## SLC4A1 (Anion exchange protein), Felis catus

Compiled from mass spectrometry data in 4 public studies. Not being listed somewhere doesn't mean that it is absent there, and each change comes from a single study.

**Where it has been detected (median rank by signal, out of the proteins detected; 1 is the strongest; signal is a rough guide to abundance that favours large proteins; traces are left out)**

- blood; no. 8 of 55 (1 study)
- connective tissue; no. 350 of 1800 (1 study)
- blood serum; no. 380 of 1600 (1 study)
- skeletal muscle; no. 530 of 2100 (1 study)
- renal medulla; no. 760 of 2400 (1 study)
- renal cortex; no. 1200 of 2600 (1 study)